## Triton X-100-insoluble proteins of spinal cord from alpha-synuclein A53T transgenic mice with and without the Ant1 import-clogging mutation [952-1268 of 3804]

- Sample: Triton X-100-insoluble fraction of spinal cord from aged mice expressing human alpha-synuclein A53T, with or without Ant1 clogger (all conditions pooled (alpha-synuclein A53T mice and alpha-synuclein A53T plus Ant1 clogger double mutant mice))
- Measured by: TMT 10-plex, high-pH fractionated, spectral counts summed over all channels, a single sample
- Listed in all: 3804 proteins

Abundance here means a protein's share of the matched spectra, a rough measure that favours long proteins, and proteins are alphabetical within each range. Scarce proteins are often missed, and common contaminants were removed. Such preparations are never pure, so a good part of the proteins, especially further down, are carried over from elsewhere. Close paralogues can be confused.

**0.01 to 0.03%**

| gene | accession | known location |
| --- | --- | --- |
| Abcb8 | Q9CXJ4 | mitochondrion |
| Abcf2 | Q99LE6 |  |
| Abr | Q5SSL4 | cell projection and dendritic spine |
| Acaa2 | Q8BWT1 | mitochondrion |
| Acad9 | Q8JZN5 | mitochondrion |
| Actr10 | Q9QZB7 | cytoplasm and cytoskeleton |
| Acy1 | Q99JW2 | cytoplasm |
| Adh5 | P28474 | cytoplasm |
| Adk | P55264 | nucleus and cytoplasm |
| Agpat3 | Q9D517 | endoplasmic reticulum and nucleus |
| Ahcy | P50247 | cytoplasm and melanosome |
| Aifm1 | Q9Z0X1 | mitochondrion and cytoplasm |
| Ajm1 | A2AJA9 | apical cell membrane and cell projection |
| Ak1 | Q9R0Y5 | cytoplasm |
| Akr1a1 | Q9JII6 | cytoplasm and cytosol |
| Akr1b1 | P45376 | cytoplasm |
| Aldh1a1 | P24549 | cytoplasm and cytosol |
| Aldh2 | P47738 | mitochondrion |
| Aldh6a1 | Q9EQ20 | mitochondrion |
| Aldh7a1 | Q9DBF1 | cytoplasm and cytosol |
| Alg2 | Q9DBE8 | endoplasmic reticulum |
| Ampd2 | Q9DBT5 |  |
| Anxa3 | O35639 |  |
| Ap1m1 | P35585 | Golgi and cytoplasmic vesicle |
| Apod | P51910 | secreted |
| Appl2 | Q8K3G9 | early endosome membrane and nucleus |
| Arfgef2 | A2A5R2 | cytoplasm and membrane |
| Arhgap23 | Q69ZH9 |  |
| Arhgef10 | Q8C033 |  |
| Arl8a | Q8VEH3 | late endosome membrane and lysosome |
| Arpc1a | Q9R0Q6 | cytoplasm and cytoskeleton |
| Arpc3 | Q9JM76 | cytoplasm and cytoskeleton |
| Atic | Q9CWJ9 | cytoplasm and cytosol |
| Atp2b3 | Q0VF55 |  |
| Atp5f1d | Q9D3D9 | mitochondrion |
| Atp5pf | P97450 | mitochondrion |
| Atxn2 | O70305 | cytoplasm |
| Auh | Q9JLZ3 | mitochondrion |
| Banf1 | O54962 | nucleus and chromosome |
| Baz1b | Q9Z277 | nucleus |
| Bcat1 | P24288 | cytoplasm |
| Bcr | Q6PAJ1 | postsynaptic density and cell projection |
| Bdh1 | Q80XN0 | mitochondrion |
| Bsg | P18572 | cell membrane and photoreceptor inner segment |
| C1qc | Q02105 | secreted and cell surface |
| Ca14 | Q9WVT6 | membrane |
| Cab39 | Q06138 | cytoplasm |
| Cacnb4 | Q8R0S4 |  |
| Capza1 | P47753 | cytoplasm and cytoskeleton |
| Cat | P24270 | peroxisome |
| Cav1 | P49817 | Golgi and cell membrane |
| Cavin1 | O54724 | membrane and caveola |
| Ccdc136 | Q3TVA9 | cytoplasmic vesicle and secretory vesicle |
| Ccdc88a | Q5SNZ0 | cell membrane and cytoplasm |
| Cd47 | Q61735 | cell membrane |
| Cdc37 | Q61081 | cytoplasm |
| Chmp1a | Q921W0 | cytoplasm and endosome membrane |
| Clint1 | Q99KN9 | cytoplasm and perinuclear region |
| Clmn | Q8C5W0 | membrane and cytoplasm |
| Cndp2 | Q9D1A2 | cytoplasm |
| Col12a1 | Q60847 | secreted and extracellular space |
| Copa | Q8CIE6 | cytoplasm and Golgi |
| Cotl1 | Q9CQI6 | cytoplasm and cytoskeleton |
| Cpne6 | Q9Z140 | cytoplasm and cell membrane |
| Cracd | Q5PR69 | cytoplasm and cytosol |
| Crmp1 | P97427 | cytoplasm and cytoskeleton |
| Crocc | Q8CJ40 | cytoplasm and cytoskeleton |
| Csnk2a2 | O54833 | nucleus and cytoplasm |
| Cul2 | Q9D4H8 | nucleus |
| Cul3 | Q9JLV5 | nucleus and Golgi |
| Cyb5r3 | Q9DCN2 | endoplasmic reticulum and mitochondrion |
| Dbi | P31786 | endoplasmic reticulum and Golgi |
| Dctn3 | Q9Z0Y1 | cytoplasm and cytoskeleton |
| Dctn4 | Q8CBY8 | cytoplasm and cytoskeleton |
| Ddah2 | Q99LD8 | cytoplasm and mitochondrion |
| Dip2b | Q3UH60 | cell projection and dendrite |
| Dnajb2 | Q9QYI5 | cytoplasm and nucleus |
| Dnajb4 | Q9D832 | cytoplasm and cell membrane |
| Dnajb6 | O54946 | cytoplasm and perinuclear region |
| Dock11 | A2AF47 |  |
| Dpp3 | Q99KK7 | cytoplasm and cytosol |
| Dpp6 | Q9Z218 | cell membrane |
| Dync1i1 | O88485 | cytoplasm and chromosome |
| Dync1li1 | Q8R1Q8 | cytoplasm and chromosome |
| Echs1 | Q8BH95 | mitochondrion |
| Efhd2 | Q9D8Y0 | membrane raft |
| Eif2s2 | Q99L45 | cytoplasm and cytosol |
| Eif3d | O70194 | cytoplasm |
| Eif3e | P60229 | cytoplasm and nucleus |
| Eif3g | Q9Z1D1 | cytoplasm and nucleus |
| Eif4g3 | Q80XI3 |  |
| Eif5a | P63242 | cytoplasm and nucleus |
| Eif5b | Q05D44 | cytoplasm |
| Eml1 | Q05BC3 | cytoplasm and perinuclear region |
| Enah | Q03173 | cytoplasm and cytoskeleton |
| Eps15 | P42567 | cytoplasm and cell membrane |
| Erh | P84089 | nucleus |
| Esd | Q9R0P3 | cytoplasm and cytoplasmic vesicle |
| Esyt1 | Q3U7R1 | endoplasmic reticulum and cell membrane |
| Fam120c | Q8C3F2 |  |
| Fgg | Q8VCM7 | secreted |
| Fkbp4 | P30416 | cytoplasm and cytosol |
| Fkbp8 | O35465 | mitochondrion |
| Frmd8 | Q3UFK8 | cytoplasm and cytosol |
| Fry | E9Q8I9 | cytoplasm and cytoskeleton |
| Fryl | F8VQ05 |  |
| Gak | Q99KY4 | cytoplasm and perinuclear region |
| Ganab | Q8BHN3 | endoplasmic reticulum and Golgi |
| Gatd3 | Q9D172 | mitochondrion |
| Git1 | Q68FF6 | cytoplasm and presynapse |
| Glrx3 | Q9CQM9 | cytoplasm and cytosol |
| Glyr1 | Q922P9 | nucleus and chromosome |
| Gmps | Q3THK7 | cytoplasm and cytosol |
| Gnai1 | B2RSH2 | nucleus and cytoplasm |
| Gnb4 | P29387 |  |
| Gng3 | P63216 | cell membrane |
| Gng7 | Q61016 | cell membrane |
| Golga7 | Q91W53 | Golgi |
| Gprin1 | Q3UNH4 | cell membrane and cell projection |
| Gpsm1 | Q6IR34 | cytoplasm and cytosol |
| Gria3 | Q9Z2W9 | cell membrane and postsynaptic cell membrane |
| Grin1 | P35438 | cell membrane and postsynaptic cell membrane |
| Gripap1 | Q8VD04 | early endosome membrane and recycling endosome membrane |
| Gss | P51855 |  |
| H1-3 | P43277 | nucleus and chromosome |
| H2ax | P27661 | nucleus and chromosome |
| Hap1 | O35668 | cytoplasm and presynapse |
| Hapln4 | Q80WM4 | secreted and extracellular space |
| Hexb | P20060 | lysosome and cytoplasmic vesicle |
| Hip1r | Q9JKY5 | cytoplasm and perinuclear region |
| Hmox2 | O70252 | microsome membrane and endoplasmic reticulum |
| Hnrnpa0 | Q9CX86 | nucleus |
| Hnrnpf | Q9Z2X1 | nucleus and nucleoplasm |
| Hprt1 | P00493 | cytoplasm |
| Hsd17b12 | O70503 | endoplasmic reticulum |
| Hspe1 | Q64433 | mitochondrion |
| Hyou1 | Q9JKR6 | endoplasmic reticulum |
| Idh3g | P70404 | mitochondrion |
| Ighm | P01872 | secreted and cell membrane |
| Igsf8 | Q8R366 | cell membrane |
| Inpp5a | Q7TNC9 | cell membrane and cell projection |
| Ipo5 | Q8BKC5 | cytoplasm and nucleus |
| Ipo7 | Q9EPL8 | cytoplasm and nucleus |
| Ipo9 | Q91YE6 | cytoplasm and nucleus |
| Itsn1 | Q9Z0R4 | endomembrane system and synapse |
| Kbtbd11 | Q8BNW9 |  |
| Kcnc3 | Q63959 | cell membrane and presynaptic cell membrane |
| Khdrbs1 | Q60749 | nucleus and cytoplasm |
| Kif5a | P33175 | cytoplasm and perinuclear region |
| Klc2 | O88448 | cytoplasm and cytoskeleton |
| Lactb | Q9EP89 | mitochondrion |
| Lcp1 | Q61233 | cytoplasm and cytoskeleton |
| Lgals1 | P16045 | secreted and extracellular space |
| Lrp1 | Q91ZX7 | cell membrane and membrane |
| Lta4h | P24527 | cytoplasm |
| Magohb | Q9CQL1 | nucleus |
| Maob | Q8BW75 | mitochondrion |
| Map7 | O88735 | cytoplasm and perinuclear region |
| Mapre2 | Q8R001 | cytoplasm and cytoskeleton |
| Marcksl1 | P28667 | cytoplasm and cytoskeleton |
| Mblac2 | Q8BL86 | endoplasmic reticulum and cell membrane |
| Mical3 | Q8CJ19 | cytoplasm and cell cortex |
| Mif | P34884 | secreted and cytoplasm |
| mKIAA0687 | Q6ZQ68 |  |
| Mlc1 | Q8VHK5 | membrane and cell membrane |
| Mras | O08989 | cell membrane |
| Mrps5 | Q99N87 | mitochondrion |
| mt-Nd2 | P03893 | mitochondrion |
| Mtarc2 | Q922Q1 | mitochondrion and peroxisome |
| Mtco1 | P00397 | mitochondrion |
| Mtnd1 | P03888 | mitochondrion |
| Mtnd4 | P03911 | mitochondrion |
| Mtor | Q9JLN9 | lysosome and endoplasmic reticulum |
| Mtx1 | P47802 | mitochondrion |
| Mtx3 | D3YTP3 |  |
| Myadm | O35682 | membrane |
| Myh2 | G3UW82 | cytoplasm and myofibril |
| Myo1b | P46735 |  |
| Myo1e | E9Q634 | cytoplasm and cell junction |
| Naa15 | Q80UM3 | cytoplasm and nucleus |
| Ncan | P55066 | secreted |
| Nckipsd | Q9ESJ4 | nucleus |
| Ndufa5 | Q9CPP6 | mitochondrion |
| Ndufab1 | Q9CR21 | mitochondrion |
| Ndufb3 | Q9CQZ6 | mitochondrion |
| Ndufs7 | Q9DC70 | mitochondrion |
| Nebl | Q9DC07 | cytoplasm |
| Niban2 | Q8R1F1 | cytoplasm and cytosol |
| Nisch | Q80TM9 | cell membrane and cytoplasm |
| Nptn | P97300 | cell membrane and postsynaptic density |
| Nsfl1c | Q9CZ44 | nucleus and Golgi |
| Oxr1 | Q4KMM3 | mitochondrion and nucleus |
| Pabpc4 | Q99LF8 |  |
| Pacsin2 | Q9WVE8 | cytoplasm and cytoskeleton |
| Pacsin3 | Q99JB8 | cytoplasm and cell membrane |
| Paics | Q9DCL9 |  |
| Pals2 | Q9JLB0 | membrane |
| Pard3 | Q99NH2 | cytoplasm and endomembrane system |
| Pcsk1n | Q9QXV0 | secreted and Golgi |
| Pde4b | B1AWC9 |  |
| Pdia4 | P08003 | endoplasmic reticulum and melanosome |
| Pdia6 | Q922R8 | endoplasmic reticulum and cell membrane |
| Pdp1 | Q3UV70 | mitochondrion |
| Pex5l | Q8C437 | cytoplasm and membrane |
| Pfkl | P12382 | cytoplasm |
| Phf24 | Q80TL4 |  |
| Phkb | Q7TSH2 | cell membrane |
| Pip5k1c | O70161 | cell membrane and endomembrane system |
| Pitpna | P53810 | cytoplasm and nucleus |
| Plcd1 | Q8R3B1 |  |
| Pld1 | Q9Z280 | cytoplasm and perinuclear region |
| Plekhb1 | Q9QYE9 | membrane and cytoplasm |
| Plin3 | Q9DBG5 | lipid droplet and endosome membrane |
| Pnpla6 | Q3TRM4 | endoplasmic reticulum |
| Por | P37040 | endoplasmic reticulum |
| Ppfia2 | Q8BSS9 | cytoplasm and cell surface |
| Ppp2r2a | Q6P1F6 |  |
| Ppp2r5e | Q61151 | cytoplasm |
| Prep | Q9QUR6 | cytoplasm |
| Prepl | Q8C167 | cytoplasm and cytosol |
| Prkaca | P05132 | cytoplasm and cell membrane |
| Prkca | P20444 | cytoplasm and cell membrane |
| Prpf19 | Q99KP6 | nucleus and nucleoplasm |
| Psap | Q61207 | secreted and lysosome |
| Psd2 | Q6P1I6 | cell membrane and cell projection |
| Psma1 | Q9R1P4 | cytoplasm and nucleus |
| Psma4 | Q9R1P0 | cytoplasm and nucleus |
| Psma7 | Q9Z2U0 | cytoplasm and nucleus |
| Psmb5 | O55234 | cytoplasm and nucleus |
| Psmc2 | P46471 | cytoplasm |
| Psmc3 | O88685 | cytoplasm and nucleus |
| Psmc4 | P54775 | cytoplasm and nucleus |
| Psmc5 | P62196 | cytoplasm and nucleus |
| Psmd12 | Q9D8W5 |  |
| Ptpn11 | P35235 | cytoplasm |
| Purb | O35295 | nucleus |
| Pzp | Q61838 | secreted |
| Rab1b | Q9D1G1 | cytoplasm and membrane |
| Rab31 | Q921E2 | early endosome and Golgi |
| Rab5a | Q9CQD1 | cell membrane and early endosome membrane |
| Rabggta | Q9JHK4 |  |
| Raly | Q64012 | nucleus |
| Ran | P62827 | nucleus and cytoplasm |
| Rbm8a | Q9CWZ3 | nucleus and cytoplasm |
| Rcn1 | Q05186 | endoplasmic reticulum |
| Rftn1 | Q6A0D4 | cell membrane and cytoplasm |
| Rmdn3 | Q3UJU9 | mitochondrion and cytoplasm |
| Rnh1 | Q91VI7 | cytoplasm and nucleus |
| Rock2 | P70336 | cytoplasm and cell membrane |
| Rpl18 | P35980 | cytoplasm and cytosol |
| Rpl19 | P84099 | cytoplasm |
| Rpl27a | P14115 | cytoplasm |
| Rpl28 | P41105 | cytoplasm |
| Rpl36a | P83882 | cytoplasm |
| Rpn2 | Q9DBG6 | endoplasmic reticulum |
| Rps20 | P60867 | cytoplasm |
| Rps21 | Q9CQR2 | cytoplasm and cytosol |
| Rps23 | P62267 | cytoplasm and cytosol |
| Rps25 | P62852 | cytoplasm |
| Rps27 | Q6ZWU9 | cytoplasm and nucleus |
| Rps29 | P62274 | cytoplasm and cytosol |
| Rtcb | Q99LF4 | nucleus and cytoplasm |
| RTRAF | Q9CQE8 | nucleus and cytoplasm |
| Ruvbl2 | Q9WTM5 | nucleus and nucleoplasm |
| S100b | P50114 | cytoplasm and nucleus |
| Scrib | Q80U72 | cell membrane and cell junction |
| Septin6 | Q9R1T4 | cytoplasm and cytoskeleton |
| Serpinb6 | Q60854 | cytoplasm |
| Set | Q9EQU5 | cytoplasm and cytosol |
| Sf3a1 | Q8K4Z5 | nucleus |
| Sf3b2 | Q3UJB0 | nucleus |
| Sfpq | Q8VIJ6 | nucleus and cytoplasm |
| Sfxn3 | Q91V61 | mitochondrion |
| Sipa1l1 | Q8C0T5 | cytoplasm and cytoskeleton |
| Slc25a1 | Q8JZU2 | mitochondrion |
| Slc2a1 | P17809 | cell membrane and photoreceptor inner segment |
| Slc4a1 | P04919 | cell membrane and basolateral cell membrane |
| Sltm | Q8CH25 | nucleus |
| Smarca5 | Q91ZW3 | nucleus and chromosome |
| Smc3 | Q9CW03 | nucleus and chromosome |
| Sncg | Q9Z0F7 | cytoplasm and perinuclear region |
| Son | Q9QX47 | nucleus |
| Sparcl1 | P70663 | secreted and extracellular space |
| Spock2 | Q9ER58 | secreted and extracellular space |
| Sqor | Q9R112 | mitochondrion |
| Sqstm1 | Q64337 | cytoplasmic vesicle and autophagosome |
| Srsf6 | Q3TWW8 | nucleus |
| Srsf7 | Q8BL97 | nucleus and cytoplasm |
| St13 | Q99L47 | cytoplasm |
| Stk39 | Q9Z1W9 | cytoplasm and nucleus |
| Strap | Q9Z1Z2 | cytoplasm and nucleus |
| Stx12 | Q9ER00 | endosome membrane and Golgi |
| Susd2 | Q9DBX3 | cell membrane |
| Syngap1 | F6SEU4 | membrane and synapse |
| Syp | Q62277 | cytoplasmic vesicle and secretory vesicle |
| Timm50 | Q9D880 | mitochondrion |
| Tmed2 | Q9R0Q3 | cytoplasmic vesicle membrane and cytoplasmic vesicle |
| Tmpo | Q61033 | nucleus and chromosome |
| Tmsb4x | P20065 | cytoplasm and cytoskeleton |
| Tnc | Q80YX1 | secreted and extracellular space |
| Tollip | Q9QZ06 | cytoplasm and endosome |
| Tom1 | O88746 | cytoplasm and endosome membrane |
| Tom1l2 | Q5SRX1 |  |
| Top1 | Q04750 | nucleus and nucleolus |
| Tpm2 | P58774 | cytoplasm and cytoskeleton |
| Tpr | F6ZDS4 | nucleus and nuclear pore complex |
| Trim28 | Q62318 | nucleus |
| Tspan2 | Q922J6 | membrane |
| Uggt1 | Q6P5E4 | endoplasmic reticulum |
| Unc13a | Q4KUS2 | cytoplasm and cell membrane |
| Usp7 | Q6A4J8 | nucleus and cytoplasm |
| Vcpip1 | Q8CDG3 | nucleus and cytoplasm |
| Vps41 | Q5KU39 | endosome membrane and late endosome membrane |
| Wdfy3 | Q6VNB8 | nucleus and cytoplasm |
| Wdr48 | Q8BH57 | nucleus and cytoplasm |
| Wfs1 | P56695 | endoplasmic reticulum and cytoplasmic vesicle |
| Wnk1 | P83741 | cytoplasm and nucleus |